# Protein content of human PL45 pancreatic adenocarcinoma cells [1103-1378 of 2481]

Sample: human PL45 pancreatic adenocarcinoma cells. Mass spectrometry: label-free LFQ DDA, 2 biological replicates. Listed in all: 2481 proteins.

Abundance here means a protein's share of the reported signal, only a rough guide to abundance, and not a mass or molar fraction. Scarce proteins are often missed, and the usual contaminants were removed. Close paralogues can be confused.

1103. HMGCS1 Hydroxymethylglutaryl-CoA synthase, cytoplasmic: 87 ppm
1104. ITPA Inosine triphosphate pyrophosphatase: 86 ppm
1105. ALDH1B1 Aldehyde dehydrogenase X, mitochondrial: 86 ppm
1106. PSMD9 26S proteasome non-ATPase regulatory subunit 9: 86 ppm
1107. CKAP5 Cytoskeleton-associated protein 5: 86 ppm
1108. MLEC Malectin: 86 ppm
1109. DNAJA3 DnaJ homolog subfamily A member 3, mitochondrial: 86 ppm
1110. USP7 Ubiquitin carboxyl-terminal hydrolase 7: 86 ppm
1111. AIMP2 Aminoacyl tRNA synthase complex-interacting multifunctional protein 2: 85 ppm
1112. ABCF2 ATP-binding cassette sub-family F member 2: 85 ppm
1113. PYCARD Apoptosis-associated speck-like protein containing a CARD: 85 ppm
1114. SSR4 Translocon-associated protein subunit delta: 85 ppm
1115. NDUFA8 NADH dehydrogenase [ubiquinone] 1 alpha subcomplex subunit 8: 85 ppm
1116. NOP2 28S rRNA (cytosine(4447)-C(5))-methyltransferase: 85 ppm
1117. FKBP2 Peptidyl-prolyl cis-trans isomerase FKBP2: 85 ppm
1118. XRN2 5'-3' exoribonuclease 2: 84 ppm
1119. DDX19A ATP-dependent RNA helicase DDX19A: 84 ppm
1120. PPIL1 Peptidyl-prolyl cis-trans isomerase-like 1: 84 ppm, found in 1 of 2
1121. ZNF326 DBIRD complex subunit ZNF326: 84 ppm
1122. ACOT9 Acyl-coenzyme A thioesterase 9, mitochondrial: 84 ppm
1123. SART3 Spliceosome associated factor 3, U4/U6 recycling protein: 83 ppm
1124. PMPCB Mitochondrial-processing peptidase subunit beta: 83 ppm
1125. ATAD3A ATPase family AAA domain-containing protein 3A: 83 ppm
1126. MGST1 Microsomal glutathione S-transferase 1: 83 ppm
1127. SAR1A Small COPII coat GTPase SAR1A: 83 ppm, found in 1 of 2
1128. HK1 Hexokinase-1: 82 ppm
1129. SRSF5 Serine/arginine-rich splicing factor 5: 82 ppm
1130. MYG1 MYG1 exonuclease: 82 ppm
1131. GRB2 Growth factor receptor-bound protein 2: 82 ppm
1132. DYNC1I2 Cytoplasmic dynein 1 intermediate chain 2: 82 ppm
1133. PRPF6 Pre-mRNA-processing factor 6: 82 ppm
1134. PSMB8 Proteasome subunit beta type-8: 82 ppm
1135. SPTLC1 Serine palmitoyltransferase 1: 81 ppm
1136. HLA-C HLA class I histocompatibility antigen, C alpha chain: 81 ppm
1137. UBE2Z Ubiquitin-conjugating enzyme E2 Z: 81 ppm
1138. PFDN5 Prefoldin subunit 5: 81 ppm
1139. SNRPB2 U2 small nuclear ribonucleoprotein B'': 81 ppm
1140. GMFB Glia maturation factor beta: 80 ppm
1141. IDE Insulin-degrading enzyme: 80 ppm
1142. ABHD10 Palmitoyl-protein thioesterase ABHD10, mitochondrial: 80 ppm
1143. ABCF1 ATP-binding cassette sub-family F member 1: 79 ppm
1144. ECI1 Enoyl-CoA delta isomerase 1, mitochondrial: 79 ppm
1145. CTSB Cathepsin B: 79 ppm
1146. RAE1 mRNA export factor RAE1: 78 ppm
1147. CCAR2 Cell cycle and apoptosis regulator protein 2: 78 ppm
1148. SLC7A5 Large neutral amino acids transporter small subunit 1: 78 ppm
1149. METAP2 Methionine aminopeptidase 2: 78 ppm
1150. TICAM2/TMED7 TIR domain-containing adapter molecule 2: 78 ppm
1151. AP2M1 AP-2 complex subunit mu: 78 ppm
1152. UGDH UDP-glucose 6-dehydrogenase: 78 ppm
1153. DDAH1 N(G),N(G)-dimethylarginine dimethylaminohydrolase 1: 77 ppm
1154. ESYT1 Extended synaptotagmin-1: 77 ppm
1155. MAT2B Methionine adenosyltransferase 2 subunit beta: 77 ppm
1156. OCIAD1 OCIA domain-containing protein 1: 77 ppm
1157. EBNA1BP2 Probable rRNA-processing protein EBP2: 77 ppm
1158. ZC3HAV1 Zinc finger CCCH-type antiviral protein 1: 77 ppm
1159. PPP6R3 Serine/threonine-protein phosphatase 6 regulatory subunit 3: 77 ppm
1160. BTF3L4 Transcription factor BTF3 homolog 4: 77 ppm, found in 1 of 2
1161. CUL4B Cullin-4B: 77 ppm
1162. HMOX2 Heme oxygenase 2: 77 ppm, found in 1 of 2
1163. SEC61A1 Protein transport protein Sec61 subunit alpha isoform 1: 76 ppm
1164. ACBD3 Golgi resident protein GCP60: 76 ppm
1165. ASPH Aspartyl/asparaginyl beta-hydroxylase: 76 ppm
1166. PSIP1 PC4 and SFRS1-interacting protein: 76 ppm
1167. PABPN1/BCL2L2 Polyadenylate-binding protein 2: 76 ppm
1168. PFKM ATP-dependent 6-phosphofructokinase, muscle type: 76 ppm
1169. FLNC Filamin-C: 75 ppm
1170. PPP1R14B Protein phosphatase 1 regulatory subunit 14B: 75 ppm
1171. LSM6 U6 snRNA-associated Sm-like protein LSm6: 75 ppm
1172. CELF1 CUGBP Elav-like family member 1: 75 ppm
1173. PPP2R2A Serine/threonine-protein phosphatase 2A 55 kDa regulatory subunit B alpha isoform: 75 ppm
1174. RAB1B Ras-related protein Rab-1B: 75 ppm, found in 1 of 2
1175. PHF5A PHD finger-like domain-containing protein 5A: 75 ppm
1176. SF3B6 Splicing factor 3B subunit 6: 75 ppm
1177. CARS1 Cysteine--tRNA ligase, cytoplasmic: 75 ppm
1178. SYNGR2 Synaptogyrin-2: 75 ppm
1179. DRG1 Developmentally-regulated GTP-binding protein 1: 75 ppm
1180. DNAJB11 DnaJ homolog subfamily B member 11: 75 ppm
1181. C11orf54 Ester hydrolase C11orf54: 74 ppm
1182. PRMT5 Protein arginine N-methyltransferase 5: 74 ppm
1183. SNX2 Sorting nexin-2: 74 ppm
1184. TIMM50 Mitochondrial import inner membrane translocase subunit TIM50: 74 ppm
1185. COX6C Cytochrome c oxidase subunit 6C: 74 ppm
1186. HEXIM1 Protein HEXIM1: 74 ppm
1187. TIMM13 Mitochondrial import inner membrane translocase subunit Tim13: 73 ppm
1188. TOP1 DNA topoisomerase 1: 73 ppm
1189. NAA50 N-alpha-acetyltransferase 50: 73 ppm
1190. DYNLRB1/DYNLRB2 Dynein light chain roadblock-type 1: 73 ppm
1191. COX7A2 Cytochrome c oxidase subunit 7A2, mitochondrial: 73 ppm
1192. ADSL Adenylosuccinate lyase: 73 ppm
1193. LARP1 La-related protein 1: 72 ppm
1194. TUBB3 Tubulin beta-3 chain: 72 ppm, found in 1 of 2
1195. BCLAF1 Bcl-2-associated transcription factor 1: 72 ppm, found in 1 of 2
1196. PDP1 [Pyruvate dehydrogenase [acetyl-transferring]]-phosphatase 1, mitochondrial: 72 ppm
1197. PITPNB Phosphatidylinositol transfer protein beta isoform: 72 ppm
1198. SFXN3 Sideroflexin-3: 71 ppm
1199. ERLIN2 Erlin-2: 71 ppm
1200. DHCR24 Delta(24)-sterol reductase: 71 ppm
1201. QDPR Dihydropteridine reductase: 70 ppm
1202. SPAG9 C-Jun-amino-terminal kinase-interacting protein 4: 70 ppm
1203. ARHGAP1 Rho GTPase-activating protein 1: 70 ppm
1204. PMM2 Phosphomannomutase 2: 70 ppm
1205. NDUFS1 NADH-ubiquinone oxidoreductase 75 kDa subunit, mitochondrial: 70 ppm
1206. PGRMC2 Membrane-associated progesterone receptor component 2: 70 ppm
1207. AP3B1 AP-3 complex subunit beta-1: 70 ppm
1208. ETHE1 Persulfide dioxygenase ETHE1, mitochondrial: 70 ppm
1209. BCAT2 Branched-chain-amino-acid aminotransferase, mitochondrial: 69 ppm
1210. UAP1 UDP-N-acetylhexosamine pyrophosphorylase: 69 ppm
1211. HEXB Beta-hexosaminidase subunit beta: 69 ppm
1212. PLS1 Plastin-1: 69 ppm
1213. PHF6 PHD finger protein 6: 69 ppm
1214. RFC4 Replication factor C subunit 4: 69 ppm
1215. ATP5ME ATP synthase F(0) complex subunit e, mitochondrial: 69 ppm
1216. SEC23IP SEC23-interacting protein: 68 ppm
1217. TK1 Thymidine kinase, cytosolic: 68 ppm
1218. SLC1A5 Neutral amino acid transporter B(0): 68 ppm
1219. PODXL Podocalyxin: 67 ppm, found in 1 of 2
1220. RPRD1B Regulation of nuclear pre-mRNA domain-containing protein 1B: 67 ppm
1221. SRXN1 Sulfiredoxin-1: 67 ppm
1222. NUP98 Nuclear pore complex protein Nup98-Nup96: 67 ppm
1223. PRPS2 Ribose-phosphate pyrophosphokinase 2: 67 ppm
1224. BAIAP2 BAR/IMD domain-containing adapter protein 2: 67 ppm
1225. PPP1CB Serine/threonine-protein phosphatase PP1-beta catalytic subunit: 67 ppm, found in 1 of 2
1226. DARS2 Aspartate--tRNA ligase, mitochondrial: 67 ppm
1227. LAMB1 Laminin subunit beta-1: 67 ppm
1228. DENR Density-regulated protein: 66 ppm, found in 1 of 2
1229. CPNE1 Copine-1: 66 ppm
1230. SPINT2 Kunitz-type protease inhibitor 2: 66 ppm, found in 1 of 2
1231. PGP Glycerol-3-phosphate phosphatase: 66 ppm
1232. FAM50A Protein FAM50A: 66 ppm
1233. KPNA6/KPNA5 Importin subunit alpha-7: 66 ppm
1234. F11R Junctional adhesion molecule A: 66 ppm
1235. SNW1 SNW domain-containing protein 1: 66 ppm
1236. TCERG1 Transcription elongation regulator 1: 66 ppm
1237. DLG1 Disks large homolog 1: 66 ppm
1238. ENSA Alpha-endosulfine: 65 ppm
1239. PEA15 Astrocytic phosphoprotein PEA-15: 65 ppm
1240. SRM Spermidine synthase: 65 ppm
1241. RTRAF RNA transcription, translation and transport factor protein: 65 ppm
1242. PUS7 Pseudouridylate synthase 7 homolog: 65 ppm
1243. EIF1 Eukaryotic translation initiation factor 1: 65 ppm, found in 1 of 2
1244. CIAPIN1 Anamorsin: 65 ppm
1245. SNRNP40 U5 small nuclear ribonucleoprotein 40 kDa protein: 65 ppm
1246. ITPR3 Inositol 1,4,5-trisphosphate-gated calcium channel ITPR3: 64 ppm
1247. GPS1 COP9 signalosome complex subunit 1: 64 ppm
1248. G3BP2 Ras GTPase-activating protein-binding protein 2: 64 ppm
1249. ERAP1 Endoplasmic reticulum aminopeptidase 1: 64 ppm
1250. TRIM16 Tripartite motif-containing protein 16: 64 ppm
1251. SCFD1 Sec1 family domain-containing protein 1: 64 ppm
1252. TBCD Tubulin-specific chaperone D: 64 ppm
1253. SEC23B Protein transport protein Sec23B: 64 ppm
1254. ATP6V1B2 V-type proton ATPase subunit B, brain isoform: 63 ppm
1255. DNPH1 5-hydroxymethyl-dUMP N-hydrolase: 63 ppm
1256. TIMM44 Mitochondrial import inner membrane translocase subunit TIM44: 63 ppm
1257. HCFC1 Host cell factor 1: 63 ppm
1258. INF2 Inverted formin-2: 63 ppm
1259. NCAPD2 Condensin complex subunit 1: 63 ppm
1260. TRIP10 Cdc42-interacting protein 4: 63 ppm
1261. PFKL ATP-dependent 6-phosphofructokinase, liver type: 63 ppm
1262. CLIP1 CAP-Gly domain-containing linker protein 1: 63 ppm
1263. WDHD1 WD repeat and HMG-box DNA-binding protein 1: 63 ppm
1264. TSFM Elongation factor Ts, mitochondrial: 63 ppm
1265. RAVER1 Ribonucleoprotein PTB-binding 1: 63 ppm
1266. SHMT1 Serine hydroxymethyltransferase, cytosolic: 63 ppm
1267. HAT1 Histone acetyltransferase type B catalytic subunit: 63 ppm
1268. YARS2 Tyrosine--tRNA ligase, mitochondrial: 63 ppm
1269. CALD1 Caldesmon: 63 ppm
1270. LSM8 U6 snRNA-associated Sm-like protein LSm8: 63 ppm
1271. PPP1R9A Neurabin-1: 62 ppm, found in 1 of 2
1272. USP10 Ubiquitin carboxyl-terminal hydrolase 10: 62 ppm
1273. CAT Catalase: 62 ppm
1274. ZC3H15 Zinc finger CCCH domain-containing protein 15: 62 ppm
1275. PYCR3 Pyrroline-5-carboxylate reductase 3: 62 ppm
1276. GNAI3 Guanine nucleotide-binding protein G(i) subunit alpha-3: 62 ppm
1277. CDA Cytidine deaminase: 62 ppm
1278. GALNT7 N-acetylgalactosaminyltransferase 7: 62 ppm
1279. GORASP2 Golgi reassembly-stacking protein 2: 62 ppm
1280. GIPC1 PDZ domain-containing protein GIPC1: 62 ppm, found in 1 of 2
1281. RAB21 Ras-related protein Rab-21: 62 ppm
1282. AFG3L2 Mitochondrial inner membrane m-AAA protease component AFG3L2: 62 ppm
1283. TPD52 Tumor protein D52: 62 ppm
1284. SLFN5 Schlafen family member 5: 61 ppm
1285. TRIP13 Pachytene checkpoint protein 2 homolog: 61 ppm
1286. PPME1 Protein phosphatase methylesterase 1: 61 ppm
1287. SUCLA2 Succinate--CoA ligase [ADP-forming] subunit beta, mitochondrial: 61 ppm
1288. SCAMP3 Secretory carrier-associated membrane protein 3: 61 ppm
1289. IL18 Interleukin-18: 61 ppm
1290. NAPA Alpha-soluble NSF attachment protein: 61 ppm
1291. SF3B5 Splicing factor 3B subunit 5: 61 ppm
1292. MESD LRP chaperone MESD: 60 ppm
1293. IFI35 Interferon-induced 35 kDa protein: 60 ppm
1294. RPA1 Replication protein A 70 kDa DNA-binding subunit: 60 ppm
1295. MGST3 Glutathione S-transferase 3, mitochondrial: 60 ppm, found in 1 of 2
1296. PEPD Xaa-Pro dipeptidase: 60 ppm
1297. ME2 NAD-dependent malic enzyme, mitochondrial: 60 ppm
1298. ATP5MK ATP synthase F(0) complex subunit k, mitochondrial: 60 ppm
1299. DYNC1LI2 Cytoplasmic dynein 1 light intermediate chain 2: 60 ppm
1300. L2HGDH L-2-hydroxyglutarate dehydrogenase, mitochondrial: 60 ppm
1301. MYO1C Unconventional myosin-Ic: 60 ppm
1302. UCHL5 Ubiquitin carboxyl-terminal hydrolase isozyme L5: 59 ppm
1303. RAB3GAP2 Rab3 GTPase-activating protein non-catalytic subunit: 59 ppm
1304. PSMB7 Proteasome subunit beta type-7: 59 ppm, found in 1 of 2
1305. NOMO2/NOMO3 BOS complex subunit NOMO2: 59 ppm
1306. HMGB3 High mobility group protein B3: 59 ppm
1307. PRRC2C Protein PRRC2C: 59 ppm
1308. SYPL1 Synaptophysin-like protein 1: 59 ppm
1309. PGRMC1 Membrane-associated progesterone receptor component 1: 59 ppm
1310. PTBP3 Polypyrimidine tract-binding protein 3: 58 ppm
1311. TOR1AIP1 Torsin-1A-interacting protein 1: 58 ppm
1312. BCAM Basal cell adhesion molecule: 58 ppm
1313. EMD Emerin: 58 ppm
1314. USP9X Ubiquitin carboxyl-terminal hydrolase 9X: 58 ppm
1315. PPIH Peptidyl-prolyl cis-trans isomerase H: 58 ppm
1316. PMPCA Mitochondrial-processing peptidase subunit alpha: 58 ppm
1317. UBA3 NEDD8-activating enzyme E1 catalytic subunit: 58 ppm
1318. SNRPA U1 small nuclear ribonucleoprotein A: 58 ppm, found in 1 of 2
1319. NCKAP1 Nck-associated protein 1: 58 ppm
1320. PCYT1A Choline-phosphate cytidylyltransferase A: 58 ppm
1321. LUC7L3 Luc7-like protein 3: 58 ppm
1322. M6PR Cation-dependent mannose-6-phosphate receptor: 57 ppm
1323. CLIC4 Chloride intracellular channel protein 4: 57 ppm
1324. PRPF4 U4/U6 small nuclear ribonucleoprotein Prp4: 57 ppm
1325. ESYT2 Extended synaptotagmin-2: 57 ppm
1326. HM13 Signal peptide peptidase: 57 ppm
1327. NAA10 N-alpha-acetyltransferase 10: 56 ppm
1328. ALDOC Fructose-bisphosphate aldolase C: 56 ppm
1329. SMARCC2 SWI/SNF complex subunit SMARCC2: 56 ppm
1330. ATP5F1D ATP synthase F(1) complex subunit delta, mitochondrial: 56 ppm, found in 1 of 2
1331. RHEB GTP-binding protein Rheb: 56 ppm
1332. PES1 Pescadillo homolog: 56 ppm
1333. ATP5MG ATP synthase F(0) complex subunit g, mitochondrial: 56 ppm
1334. COPS6 COP9 signalosome complex subunit 6: 56 ppm
1335. MSH2 DNA mismatch repair protein Msh2: 56 ppm
1336. WBP11 WW domain-binding protein 11: 56 ppm
1337. UBE2I SUMO-conjugating enzyme UBC9: 55 ppm, found in 1 of 2
1338. PTPA Serine/threonine-protein phosphatase 2A activator: 55 ppm
1339. NDRG1 Protein NDRG1: 55 ppm
1340. PPP5C Serine/threonine-protein phosphatase 5: 55 ppm
1341. NFKB2 Nuclear factor NF-kappa-B p100 subunit: 55 ppm
1342. CHCHD2/CHCHD2P9 Coiled-coil-helix-coiled-coil-helix domain-containing protein 2: 55 ppm
1343. XPO5 Exportin-5: 54 ppm
1344. RBM8A RNA-binding protein 8A: 54 ppm, found in 1 of 2
1345. CTSZ Cathepsin Z: 54 ppm
1346. SUGT1 Protein SGT1 homolog: 54 ppm
1347. EFHD2 EF-hand domain-containing protein D2: 54 ppm
1348. BID BH3-interacting domain death agonist: 54 ppm, found in 1 of 2
1349. CRIP1 Cysteine-rich protein 1: 54 ppm, found in 1 of 2
1350. IVD Isovaleryl-CoA dehydrogenase, mitochondrial: 54 ppm
1351. NPLOC4 Nuclear protein localization protein 4 homolog: 54 ppm
1352. MET Hepatocyte growth factor receptor: 54 ppm
1353. UQCRH Cytochrome b-c1 complex subunit 6, mitochondrial: 54 ppm, found in 1 of 2
1354. SEC61B Protein transport protein Sec61 subunit beta: 54 ppm
1355. NMI N-myc-interactor: 54 ppm
1356. SMARCA5 SWI/SNF-related matrix-associated actin-dependent regulator of chromatin subfamily A member 5: 53 ppm
1357. PDXDC1 Pyridoxal-dependent decarboxylase domain-containing protein 1: 53 ppm
1358. CCDC47 PAT complex subunit CCDC47: 53 ppm
1359. PTRH2 Peptidyl-tRNA hydrolase 2, mitochondrial: 53 ppm
1360. RAB3GAP1 Rab3 GTPase-activating protein catalytic subunit: 53 ppm
1361. SP100 Nuclear autoantigen Sp-100: 53 ppm
1362. TBRG4 FAST kinase domain-containing protein 4: 52 ppm
1363. TRA2A Transformer-2 protein homolog alpha: 52 ppm
1364. COPS2 COP9 signalosome complex subunit 2: 52 ppm
1365. OPA1 Dynamin-like GTPase OPA1, mitochondrial: 52 ppm
1366. RBM47 RNA-binding protein 47: 52 ppm
1367. TXLNA Alpha-taxilin: 52 ppm
1368. GCA Grancalcin: 52 ppm
1369. DYNC1LI1 Cytoplasmic dynein 1 light intermediate chain 1: 52 ppm
1370. FTH1 Ferritin heavy chain: 52 ppm
1371. CDC5L Cell division cycle 5-like protein: 52 ppm
1372. MTA2 Metastasis-associated protein MTA2: 51 ppm
1373. PPP1R12A Protein phosphatase 1 regulatory subunit 12A: 51 ppm
1374. RRP12 RRP12-like protein: 51 ppm
1375. HIBADH 3-hydroxyisobutyrate dehydrogenase, mitochondrial: 51 ppm
1376. MTREX Exosome RNA helicase MTR4: 51 ppm, found in 1 of 2
1377. PIN1 Peptidyl-prolyl cis-trans isomerase NIMA-interacting 1: 51 ppm
1378. SKIC8 Superkiller complex protein 8: 51 ppm